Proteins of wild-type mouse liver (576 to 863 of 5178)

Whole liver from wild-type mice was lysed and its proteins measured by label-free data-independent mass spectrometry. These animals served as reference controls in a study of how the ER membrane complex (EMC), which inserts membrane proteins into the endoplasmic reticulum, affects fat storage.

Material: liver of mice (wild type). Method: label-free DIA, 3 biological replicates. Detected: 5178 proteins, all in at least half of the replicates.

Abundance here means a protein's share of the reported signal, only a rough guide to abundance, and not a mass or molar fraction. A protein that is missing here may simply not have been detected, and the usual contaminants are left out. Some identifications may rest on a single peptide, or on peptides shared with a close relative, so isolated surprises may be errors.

rank,gene_name,name,share (ppm)
576,Pabpc1,Polyadenylate-binding protein 1,300
577,Afg2a,ATPase family gene 2 protein homolog A,300
578,Nat8f1,N-acetyltransferase 8F1,300
579,Gcsh,"Glycine cleavage system H protein, mitochondrial",300
580,Aspdh,Aspartate dehydrogenase domain-containing protein,300
581,Cyp2a4/Cyp2a5,Cytochrome P450 2A4,300
582,Uba1,Ubiquitin-like modifier-activating enzyme 1,300
583,Mpc1,Mitochondrial pyruvate carrier 1,300
584,Ech1,"Delta(3,5)-Delta(2,4)-dienoyl-CoA isomerase, mitochondrial",300
585,Vdac2,Non-selective voltage-gated ion channel VDAC2,300
586,Cdc42,Cell division control protein 42 homolog,300
587,Hsd3b1/Hsd3b2/Hsd3b3/…,3 beta-hydroxysteroid dehydrogenase/Delta 5-->4-isomerase type 1,300
588,Mpst,3-mercaptopyruvate sulfurtransferase,300
589,Bckdha,"2-oxoisovalerate dehydrogenase subunit alpha, mitochondrial",290
590,Stt3a/Stt3b,Dolichyl-diphosphooligosaccharide--protein glycosyltransferase subunit STT3A,290
591,Gdi2,Rab GDP dissociation inhibitor beta,290
592,Nherf1,Na(+)/H(+) exchange regulatory cofactor NHE-RF1,290
593,Lypla1,Acyl-protein thioesterase 1,290
594,Slc25a11,Mitochondrial 2-oxoglutarate/malate carrier protein,290
595,Lrrc59,Leucine-rich repeat-containing protein 59,290
596,Canx,Calnexin,290
597,Ran,GTP-binding nuclear protein Ran,290
598,Cyp4v2,Cytochrome P450 4V2,290
599,Pdhb,"Pyruvate dehydrogenase E1 component subunit beta, mitochondrial",280
600,Ndufb6,NADH dehydrogenase [ubiquinone] 1 beta subcomplex subunit 6,280
601,Pcbp1/Pcbp2,Poly(rC)-binding protein 1,280
602,Srsf3,Serine/arginine-rich splicing factor 3,280
603,Ssr3,Translocon-associated protein subunit gamma,280
604,Lgmn,Legumain,280
605,Cyp2c70,Cytochrome P450 2C70,280
606,Rps24,Small ribosomal subunit protein eS24,280
607,Dlat,"Dihydrolipoyllysine-residue acetyltransferase component of pyruvate dehydrogenase complex, mitochondrial",280
608,Fkbp2,Peptidyl-prolyl cis-trans isomerase FKBP2,280
609,Rrbp1,Ribosome-binding protein 1,280
610,Ugt3a2,UDP-glucuronosyltransferase 3A2,280
611,Prkcsh,Glucosidase 2 subunit beta,280
612,Ndufa10,"NADH dehydrogenase [ubiquinone] 1 alpha subcomplex subunit 10, mitochondrial",280
613,Kynu,Kynureninase,280
614,Cfl1,Cofilin-1,280
615,Psma1,Proteasome subunit alpha type-1,280
616,Dcxr,L-xylulose reductase,270
617,Ssr4,Translocon-associated protein subunit delta,270
618,Ehd3/Ehd1,EH domain-containing protein 3,270
619,Dhtkd1,2-oxoadipate dehydrogenase complex component E1,270
620,Tpp1,Tripeptidyl-peptidase 1,270
621,Ndufa2,NADH dehydrogenase [ubiquinone] 1 alpha subcomplex subunit 2,270
622,Acox2,Peroxisomal acyl-coenzyme A oxidase 2,270
623,Crot,Peroxisomal carnitine O-octanoyltransferase,270
624,Ndufa9,"NADH dehydrogenase [ubiquinone] 1 alpha subcomplex subunit 9, mitochondrial",270
625,Mug1/Mug2,Murinoglobulin-1,270
626,Dpp4,Dipeptidyl peptidase 4,270
627,Coasy,Bifunctional coenzyme A synthase,270
628,Cox5b,"Cytochrome c oxidase subunit 5B, mitochondrial",270
629,Dstn,Destrin,270
630,Slc2a2,"Solute carrier family 2, facilitated glucose transporter member 2",270
631,Pnpo,Pyridoxine-5'-phosphate oxidase,270
632,Rab11b,Ras-related protein Rab-11B,270
633,Ces2c,Acylcarnitine hydrolase,270
634,Ndufa8,NADH dehydrogenase [ubiquinone] 1 alpha subcomplex subunit 8,270
635,Sec14l4,SEC14-like protein 4,260
636,Rhoc/Rhoa,Rho-related GTP-binding protein RhoC,260
637,Ndufb9,NADH dehydrogenase [ubiquinone] 1 beta subcomplex subunit 9,260
638,Ttpa,Alpha-tocopherol transfer protein,260
639,Psmb2,Proteasome subunit beta type-2,260
640,Cpt1a,"Carnitine O-palmitoyltransferase 1, liver isoform",260
641,Dars1,"Aspartate--tRNA ligase, cytoplasmic",260
642,Ldhd,"Probable D-lactate dehydrogenase, mitochondrial",260
643,Acsm5,"Acyl-coenzyme A synthetase ACSM5, mitochondrial",260
644,Hebp1,Heme-binding protein 1,260
645,Mmut,"Methylmalonyl-CoA mutase, mitochondrial",260
646,Ddc,Aromatic-L-amino-acid decarboxylase,260
647,Tars1,"Threonine--tRNA ligase 1, cytoplasmic",260
648,Copa,Coatomer subunit alpha,260
649,Ndufv1,"NADH dehydrogenase [ubiquinone] flavoprotein 1, mitochondrial",260
650,Cyp4a12a,Cytochrome P450 4A12A,260
651,Hnrnpu,Heterogeneous nuclear ribonucleoprotein U,260
652,Hibch,"3-hydroxyisobutyryl-CoA hydrolase, mitochondrial",260
653,Rpl36a,Large ribosomal subunit protein eL42,260
654,Gc,Vitamin D-binding protein,260
655,Dnaja3,"DnaJ homolog subfamily A member 3, mitochondrial",250
656,Bhmt2,S-methylmethionine--homocysteine S-methyltransferase BHMT2,250
657,Rac1/Rac2,Ras-related C3 botulinum toxin substrate 1,250
658,Iah1,Isoamyl acetate-hydrolyzing esterase 1 homolog,250
659,Macroh2a2/Macroh2a1,Core histone macro-H2A.2,250
660,Asgr1,Asialoglycoprotein receptor 1,250
661,Gls2,"Glutaminase liver isoform, mitochondrial",250
662,Hagh,"Hydroxyacylglutathione hydrolase, mitochondrial",250
663,Aadat,"Kynurenine/alpha-aminoadipate aminotransferase, mitochondrial",250
664,Rps20,Small ribosomal subunit protein uS10,250
665,Fbll1,RNA 2'-O-methyltransferase FBLL1,250
666,Actr2,Actin-related protein 2,250
667,Cbs,Cystathionine beta-synthase,250
668,Ogdh,2-oxoglutarate dehydrogenase complex component E1,250
669,Hdhd3,Haloacid dehalogenase-like hydrolase domain-containing protein 3,240
670,Npm1,Nucleophosmin,240
671,Adh4,All-trans-retinol dehydrogenase [NAD(+)] ADH4,240
672,Fdx1,"Adrenodoxin, mitochondrial",240
673,Hnrnph1/Hnrnph2/Hnrnpf,Heterogeneous nuclear ribonucleoprotein H,240
674,H6pd,GDH/6PGL endoplasmic bifunctional protein,240
675,Papss2,Bifunctional 3'-phosphoadenosine 5'-phosphosulfate synthase 2,240
676,Rab1b,Ras-related protein Rab-1B,240
677,Rpl35,Large ribosomal subunit protein uL29,240
678,Ranbp3,Ran-binding protein 3,240
679,Hao1,2-Hydroxyacid oxidase 1,240
680,Hsd3b2/Hsd3b3,3 beta-hydroxysteroid dehydrogenase/Delta 5-->4-isomerase type 2,240
681,Sqor,"Sulfide:quinone oxidoreductase, mitochondrial",240
682,Tcp1,T-complex protein 1 subunit alpha,230
683,Tmed10,Transmembrane emp24 domain-containing protein 10,230
684,Abcg2,Broad substrate specificity ATP-binding cassette transporter ABCG2,230
685,Cct3,T-complex protein 1 subunit gamma,230
686,Gcat,"2-amino-3-ketobutyrate coenzyme A ligase, mitochondrial",230
687,Acy3,N-acyl-aromatic-L-amino acid amidohydrolase (carboxylate-forming),230
688,Lman2,Vesicular integral-membrane protein VIP36,230
689,Myl12b,Myosin regulatory light chain 12B,230
690,Iqgap2,Ras GTPase-activating-like protein IQGAP2,230
691,Ctsz,Cathepsin Z,230
692,Psmb4,Proteasome subunit beta type-4,220
693,Cyp7b1,Cytochrome P450 7B1,220
694,Echdc3,"Enoyl-CoA hydratase domain-containing protein 3, mitochondrial",220
695,Hnrnpa3,Heterogeneous nuclear ribonucleoprotein A3,220
696,Taldo1,Transaldolase,220
697,Pls1/Lcp1/Pls3,Plastin-1,220
698,Psmc2,26S proteasome regulatory subunit 7,220
699,Hsd17b2,Estradiol 17-beta-dehydrogenase 2,220
700,Gclm,Glutamate--cysteine ligase regulatory subunit,220
701,Sec23a/Sec23b,Protein transport protein Sec23A,220
702,Gstt3,Glutathione S-transferase theta-3,220
703,Dync1h1,Cytoplasmic dynein 1 heavy chain 1,220
704,Psmc1,26S proteasome regulatory subunit 4,220
705,Glyctk,Glycerate kinase,220
706,Hsd17b8,(3R)-3-hydroxyacyl-CoA dehydrogenase,220
707,Slc22a27,Solute carrier family 22 member 27,220
708,Slco1a1,Solute carrier organic anion transporter family member 1A1,220
709,Nqo2,Ribosyldihydronicotinamide dehydrogenase [quinone],220
710,Psme1,Proteasome activator complex subunit 1,220
711,Cct4,T-complex protein 1 subunit delta,220
712,Cyp8b1,7-alpha-hydroxycholest-4-en-3-one 12-alpha-hydroxylase,220
713,Ndufb7,NADH dehydrogenase [ubiquinone] 1 beta subcomplex subunit 7,220
714,Oplah,5-oxoprolinase,220
715,Hint2,Adenosine 5'-monophosphoramidase HINT2,220
716,Slc25a22,Mitochondrial glutamate carrier 1,220
717,Tgm2,Protein-glutamine gamma-glutamyltransferase 2,220
718,Arhgdia,Rho GDP-dissociation inhibitor 1,210
719,Rdx,Radixin,210
720,Pdia5,Protein disulfide-isomerase A5,210
721,Bckdhb,"2-oxoisovalerate dehydrogenase subunit beta, mitochondrial",210
722,Coro1b,Coronin-1B,210
723,Ndufs8,"NADH dehydrogenase [ubiquinone] iron-sulfur protein 8, mitochondrial",210
724,Rap1a/Rap1b,Ras-related protein Rap-1A,210
725,Acp1,Low molecular weight phosphotyrosine protein phosphatase,210
726,Ndufa1,NADH dehydrogenase [ubiquinone] 1 alpha subcomplex subunit 1,210
727,Aqp1,Aquaporin-1,210
728,Lamp2,Lysosome-associated membrane glycoprotein 2,210
729,Ndufb5,"NADH dehydrogenase [ubiquinone] 1 beta subcomplex subunit 5, mitochondrial",210
730,Aldoa,Fructose-bisphosphate aldolase A,210
731,Ndufs5,NADH dehydrogenase [ubiquinone] iron-sulfur protein 5,210
732,Agxt2,"Alanine--glyoxylate aminotransferase 2, mitochondrial",210
733,Lcp1,Plastin-2,210
734,Acad11,Acyl-CoA dehydrogenase family member 11,210
735,Sec31a,Protein transport protein Sec31A,210
736,Ncl,Nucleolin,210
737,Acss2,"Acetyl-coenzyme A synthetase, cytoplasmic",210
738,Ttr,Transthyretin,210
739,Fabp2,"Fatty acid-binding protein, intestinal",210
740,Anp32a/Anp32b,Acidic leucine-rich nuclear phosphoprotein 32 family member A,210
741,Hdlbp,Vigilin,210
742,Retsat,"All-trans-retinol 13,14-reductase",210
743,Psma5,Proteasome subunit alpha type-5,200
744,Rpl39,Large ribosomal subunit protein eL39,200
745,Cbr4,3-oxoacyl-[acyl-carrier-protein] reductase,200
746,Phyh,"Phytanoyl-CoA dioxygenase, peroxisomal",200
747,Ddx17/Ddx5,Probable ATP-dependent RNA helicase DDX17,200
748,Cct5,T-complex protein 1 subunit epsilon,200
749,Actr3,Actin-related protein 3,200
750,Msn/Rdx,Moesin,200
751,Capza1/Capza2,F-actin-capping protein subunit alpha-1,200
752,Gsr,"Glutathione reductase, mitochondrial",200
753,Naxe,NAD(P)H-hydrate epimerase,200
754,Ostc,Oligosaccharyltransferase complex subunit OSTC,200
755,Ptbp1,Polypyrimidine tract-binding protein 1,200
756,Bsg,Basigin,200
757,Ndufa12,NADH dehydrogenase [ubiquinone] 1 alpha subcomplex subunit 12,200
758,Eml5,Echinoderm microtubule-associated protein-like 5,200
759,Ndufb4,NADH dehydrogenase [ubiquinone] 1 beta subcomplex subunit 4,200
760,Hsd3b3,3 beta-hydroxysteroid dehydrogenase/Delta 5-->4-isomerase type 3,200
761,Wdr1,WD repeat-containing protein 1,190
762,Eprs1,Bifunctional glutamate/proline--tRNA ligase,190
763,Galk1,Galactokinase,190
764,C3,Complement C3,190
765,Ftl1,Ferritin light chain 1,190
766,Fgg,Fibrinogen gamma chain,190
767,Ube2l3,Ubiquitin-conjugating enzyme E2 L3,190
768,Cul1,Cullin-1,190
769,Slc22a1,Solute carrier family 22 member 1,190
770,Ube2n,Ubiquitin-conjugating enzyme E2 N,190
771,Mthfd1l/Mthfd1,"Monofunctional C1-tetrahydrofolate synthase, mitochondrial",190
772,Psmc4,26S proteasome regulatory subunit 6B,190
773,Acad8,"Isobutyryl-CoA dehydrogenase, mitochondrial",190
774,Rpl37a,Large ribosomal subunit protein eL43,190
775,Hmgcs1,"Hydroxymethylglutaryl-CoA synthase, cytoplasmic",190
776,H2-L/H2-Q10/H2-D1/…,"H-2 class I histocompatibility antigen, L-D alpha chain",190
777,Nars1,"Asparagine--tRNA ligase, cytoplasmic",190
778,Erp44,Endoplasmic reticulum resident protein 44,190
779,Agpat2,1-acyl-sn-glycerol-3-phosphate acyltransferase beta,190
780,Acadsb,"Short/branched chain specific acyl-CoA dehydrogenase, mitochondrial",190
781,Plpbp,Pyridoxal phosphate homeostasis protein,190
782,Ywhab,14-3-3 protein beta/alpha,190
783,Letm1,Mitochondrial proton/calcium exchanger protein,190
784,Hnrnpab,Heterogeneous nuclear ribonucleoprotein A/B,190
785,Gamt,Guanidinoacetate N-methyltransferase,190
786,Ca5a,"Carbonic anhydrase 5A, mitochondrial",190
787,Kyat1,Kynurenine--oxoglutarate transaminase 1,190
788,Aldh5a1,"Succinate-semialdehyde dehydrogenase, mitochondrial",190
789,Ugt3a1/Ugt3a2,UDP-glucuronosyltransferase 3A1,190
790,Cct7,T-complex protein 1 subunit eta,180
791,Ube2d3,Ubiquitin-conjugating enzyme E2 D3,180
792,Cyp2j5,Cytochrome P450 2J5,180
793,Iigp1,Interferon-inducible GTPase 1,180
794,Dnpep,Aspartyl aminopeptidase,180
795,Fam162a,Protein FAM162A,180
796,Psma2,Proteasome subunit alpha type-2,180
797,Sec61a1,Protein transport protein Sec61 subunit alpha isoform 1,180
798,Pcyt2,Ethanolamine-phosphate cytidylyltransferase,180
799,Hacd3,Very-long-chain (3R)-3-hydroxyacyl-CoA dehydratase 3,180
800,Naca,"Nascent polypeptide-associated complex subunit alpha, muscle-specific form",180
801,Psmb3,Proteasome subunit beta type-3,180
802,Vim,Vimentin,180
803,Tpmt,Thiopurine S-methyltransferase,180
804,Plec,Plectin,180
805,Acot13,Acyl-coenzyme A thioesterase 13,180
806,Ndufb3,NADH dehydrogenase [ubiquinone] 1 beta subcomplex subunit 3,180
807,Psmc3,26S proteasome regulatory subunit 6A,180
808,Cept1,Choline/ethanolaminephosphotransferase 1,180
809,Ddx3x,ATP-dependent RNA helicase DDX3X,180
810,Serpina1d,Alpha-1-antitrypsin 1-4,180
811,Rpl29,Large ribosomal subunit protein eL29,180
812,Coq8a,"Atypical kinase COQ8A, mitochondrial",180
813,Hsd17b11,Estradiol 17-beta-dehydrogenase 11,180
814,Gpx4,Phospholipid hydroperoxide glutathione peroxidase GPX4,180
815,Dctn1,Dynactin subunit 1,180
816,Samm50,Sorting and assembly machinery component 50 homolog,180
817,Ndufs4,"NADH dehydrogenase [ubiquinone] iron-sulfur protein 4, mitochondrial",180
818,Arcn1,Coatomer subunit delta,180
819,Faah,Fatty-acid amide hydrolase 1,180
820,Aspg,60 kDa lysophospholipase,180
821,Slc10a1,Hepatic sodium/bile acid cotransporter,180
822,Copb1,Coatomer subunit beta,170
823,Naprt,Nicotinate phosphoribosyltransferase,170
824,Cyp3a13,Cytochrome P450 3A13,170
825,Sult1d1,Sulfotransferase 1 family member D1,170
826,Fga,Fibrinogen alpha chain,170
827,Cpox,"Oxygen-dependent coproporphyrinogen-III oxidase, mitochondrial",170
828,Derl1,Derlin-1,170
829,Dhcr7,7-dehydrocholesterol reductase,170
830,Rhoa,Transforming protein RhoA,170
831,Pxmp4,Peroxisomal membrane protein 4,170
832,Slco1b2,Solute carrier organic anion transporter family member 1B2,170
833,Rab18,Ras-related protein Rab-18,170
834,Sdhc,"Succinate dehydrogenase cytochrome b560 subunit, mitochondrial",170
835,Pls3,Plastin-3,170
836,Ap1b1/Ap2b1,AP-1 complex subunit beta-1,170
837,Ptgr3,Prostaglandin reductase-3,170
838,Creg1,Protein CREG1,170
839,Isoc1,Isochorismatase domain-containing protein 1,170
840,B2m,Beta-2-microglobulin,170
841,Serbp1,SERPINE1 mRNA-binding protein 1,170
842,Dnajc3,DnaJ homolog subfamily C member 3,170
843,Tpm3/Tpm1/Tpm2/…,Tropomyosin alpha-3 chain,170
844,Dnm1l,Dynamin-1-like protein,170
845,Psmd2,26S proteasome non-ATPase regulatory subunit 2,170
846,Echdc1,Ethylmalonyl-CoA decarboxylase,170
847,Psmc6,26S proteasome regulatory subunit 10B,170
848,Rab7a,Ras-related protein Rab-7a,170
849,Prodh,"Proline dehydrogenase 1, mitochondrial",170
850,Mccc1,"Methylcrotonoyl-CoA carboxylase subunit alpha, mitochondrial",170
851,C1qbp,"Complement component 1 Q subcomponent-binding protein, mitochondrial",170
852,Acsm2/Acsm1,"Acyl-coenzyme A synthetase ACSM2, mitochondrial",170
853,Gk,Glycerol kinase,170
854,Fn1,Fibronectin,170
855,Ddx3y/Ddx3x,ATP-dependent RNA helicase DDX3Y,170
856,Cct6a,T-complex protein 1 subunit zeta,170
857,Cox7b,"Cytochrome c oxidase subunit 7B, mitochondrial",170
858,Pgls,6-phosphogluconolactonase,160
859,Arpc5,Actin-related protein 2/3 complex subunit 5,160
860,Txnrd1,"Thioredoxin reductase 1, cytoplasmic",160
861,Iyd,Iodotyrosine deiodinase 1,160
862,Capzb,F-actin-capping protein subunit beta,160
863,Nadk2,"NAD kinase 2, mitochondrial",160